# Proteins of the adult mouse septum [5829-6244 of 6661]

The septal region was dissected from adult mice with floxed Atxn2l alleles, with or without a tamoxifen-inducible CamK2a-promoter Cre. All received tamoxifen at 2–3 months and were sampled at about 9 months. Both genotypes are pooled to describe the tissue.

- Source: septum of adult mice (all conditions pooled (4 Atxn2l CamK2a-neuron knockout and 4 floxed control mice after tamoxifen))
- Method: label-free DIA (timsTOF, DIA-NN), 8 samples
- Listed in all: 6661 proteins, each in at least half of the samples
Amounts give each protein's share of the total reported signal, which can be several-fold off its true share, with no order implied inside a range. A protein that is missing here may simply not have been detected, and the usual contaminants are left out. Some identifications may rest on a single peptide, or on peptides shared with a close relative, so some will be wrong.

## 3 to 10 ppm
gene name,protein name,organism
AAGAB,,
ABCA3,,
ABCA9,,
ABCB5,,
ABCC1,,
ABCD2,,
ACACB,,
ACAD10,,
ACVR1B,,
ADA,,
ADAM17,,
ADCY6,,
AHCTF1,,
AHDC1,,
AHSA2P,,
AMOTL2,,
ANAPC11,,
ANAPC16,,
ANAPC5,,
ANKRD27,,
ANKRD45,,
ANKRD49,,
ANKRD52,,
ANO4,,
AP4S1,,
APBB3,,
AQP1,,
ARG2,,
ARHGAP22,,
ARHGEF18,,
ARHGEF40,,
ARL4C,,
ARMC9,,
ATE1,,
ATF2,,
ATN1,,
ATP6V0A2,,
AXL,,
B3GLCT,,
B4GALT4,,
B9D1,,
BBS4,,
BEND6,,
BLTP3A,,
BMP2K,,
BRD1,,
BRD9,,
BRINP3,,
BTAF1,,
BTBD1,,
C1D,,
C8orf34,,
CABLES1,,
CACNG7,,
CALY,,
CAMK1G,,
CAPSL,,
CASC3,,
CASP9,,
Ccdc184,Coiled-coil domain containing 184,Nannospalax galili
CCN2,,
CCNH,,
CDC42EP2,,
CDH18,,
CDH19,,
CDH9,,
CDK12,,
CELF6,,
CEMIP2,,
CHAC2,,
CHCHD7,,
CHST2,,
CHUK,,
CKMT2,,
CLUAP1,,
CNNM4,,
COBL,,
COG6,,
COL4A6,,
COMMD7,,
COQ10A,,
CRTC3,,
CRYBG3,,
CTHRC1,,
DAD1,,
DAZAP2,,
DCP2,,
DDX20,,
DDX24,,
DENND6A,,
DHRS7B,,
DHX35,,
DHX8,,
DLC1,,
DNAJB9,,
DNPEP,,
DNTTIP2,,
DPH5,,
DRP2,,
DSG2,,
DTNBP1,,
DUS2,,
DUSP12,,
ECD,,
ECE1,,
EEIG2,,
EMSY,,
ENC1,,
EP400,,
EPHB6,,
ERMP1,,
ETFRF1,,
EXOSC10,,
EYA3,,
Fam131a,"Family with sequence similarity 131, member A",Cricetulus griseus
FAM3A,,
FAM89B,,
FBXO21,,
FBXO28,,
FBXO4,,
FBXW5,,
FEZ2,,
FGD6,,
FHIP2B,,
FHOD1,,
FIZ1,,
FMOD,,
FNBP4,,
FOXG1,,
FOXP1,,
FRA10AC1,,
FRZB,,
FZD2,,
GABRD,,
GAN,,
GARRE1,,
GCHFR,,
GDPD5,,
GEMIN5,,
GLCE,,
GLRA3,,
GLRB,,
GMEB2,,
GMFG,,
GNL3L,,
GRIK5,,
GTF2E1,,
HAT1,,
HELZ,,
HIRA,,
HPF1,,
IFT122,,
IFT20,,
ING2,,
ING3,,
INPP5D,,
INTS2,,
INTS4,,
IPO13,,
ISG20L2,,
ITGB4,,
JUN,,
KBTBD4,,
KCNC4,,
KCNJ13,,
KDM2A,,
KDM3B,,
KDM5B,,
KDM5C,,
KHDC4,,
KIFC3,,
KLHDC8B,,
KLHL5,,
KMT2A,,
KNDC1,,
LAMTOR4,,
LMO4,,
LONRF2,,
LPCAT1,,
LPIN1,,
LRP6,,
LRTM2,,
LSG1,,
LSM5,,
MAN1A2,,
MAP2K3,,
MAU2,,
MCM2,,
MED27,,
MEGF9,,
MINPP1,,
MME,,
MNAT1,,
MOCS1,,
MPHOSPH10,,
MRPL30,,
MRPS10,,
MSH6,,
MSRB3,,
MTFMT,,
MVK,,
NAAA,,
NACC2,,
NAF1,,
NAGK,,
NEK6,,
NEUROD2,,
NFATC1,,
NFX1,,
NME5,,
NME7,,
NOA1,,
NR3C1,,
NRBF2,,
NRG3,,
NSD3,,
NUDT16L1,,
NUDT8,,
NXPH3,,
OTUD5,,
OTX2,,
PAN3,,
PAPOLA,,
PARP12,,
PAXIP1,,
PCID2,,
PCSK6,,
PDE9A,,
PDF,,
PDZD2,,
PEX1,,
PEX3,,
PGAP4,,
PHF1,,
PHF20L1,,
PHF3,,
PHKG2,,
PHYHD1,,
PIAS1,,
PIK3C2A,,
PKD2,,
PLAAT3,,
PLEK,,
PLEKHO2,,
PLXDC2,,
POC5,,
POLR3A,,
POLR3C,,
POLR3E,,
POMP,,
POSTN,,
PPDPF,,
PPM1M,,
PPP1R3F,,
PPP4R1,,
PPP4R3A,,
PRKCH,,
PRR12,,
PSMB8,,
PTP4A2,,
PUS7L,,
R3HCC1,,
RAB43,,
RAP1B,,
RAPGEF3,,
RAPGEF6,,
RASIP1,,
RBFOX3,,
RBM15B,,
RBM42,,
RBM7,,
RBPMS,,
RC3H1,,
RC3H2,,
RCOR1,,
RERE,,
RERG,,
RFC1,,
RFC2,,
RFESD,,
RGS8,,
RHOBTB2,,
RINT1,,
RIT1,,
RNF121,,
RNF149,,
RNGTT,,
RPL39L,,
RPL7L1,,
RRAGA,,
RRP9,,
RTF2,,
SAMD4A,,
SAP130,,
SARS2,,
SCD,,
SEMA3E,,
SENP8,,
SFSWAP,,
SHB,,
SIRT4,,
SLC12A7,,
SLC17A8,,
SLC20A1,,
SLC23A2,,
SLC31A1,,
SLC36A1,,
SLC6A9,,
SLC7A8,,
SLIT3,,
SMARCA1,,
SMARCAD1,,
SMC5,,
SMC6,,
SMOC1,,
SNN,,
SNX11,,
SNX8,,
SOGA1,,
SOX9,,
SPATA5,,
SPEN,,
SPHK2,,
SRA1,,
ST7,,
STARD13,,
STARD3,,
STEEP1,,
SVIL,,
SYK,,
SYNE2,,
SYT9,,
SYTL5,,
TAF4,,
TAF8,,
TBC1D2,,
TBC1D25,,
TBL1Y,,
TBRG4,,
TCEAL1,,
TEAD1,,
TERF2,,
TESK1,,
THAP11,,
TIMM17B,,
TMEM106B,Transmembrane protein 106B,Sarcophilus harrisii
TMEM143,Transmembrane protein 143 isoform X2,Erinaceus europaeus
Tmem222,TM222 protein,Larus smithsonianus
TMEM33,,
TMEM94,,
TMTC1,,
TNRC6C,,
TNS2,,
TOGARAM1,,
TOX,,
TPP1,,
TPST1,,
TRIM37,,
TRIOBP,,
TRIP6,,
TRPC1,,
TSNAX,,
TSPYL5,,
TUBB1,,
TUSC2,,
TUT4,,
TXNL4B,,
TYW5,,
UBE2A,,
UBE2W,,
UHRF2,,
USP16,,
USP3,,
USP45,,
USP6NL,,
UTP18,,
UTP4,,
WASF2,,
WDR18,,
WDR41,,
WDR81,,
WIZ,,
WSCD1,,
XIAP,,
XRCC4,,
YRDC,,
ZAP70,,
ZBTB11,,
ZBTB8OS,,
ZC3H11A,,
ZC3HC1,,
ZCCHC8,,
ZDHHC13,,
ZFAND5,,
ZFP37,,
ZFPL1,,
ZFPM2,,
ZHX2,,
ZKSCAN1,,
ZNF521,,
ZNF579,,
ZNF622,,

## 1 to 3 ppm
- CDH22
- EXOSC3
- FSTL1
- GFPT2
- IGDCC4
- INTS14
- INTS5
- KCNIP1
- PDE11A
- PNPLA2
- PRAF2
- RAD50
- SIL1
- WWC2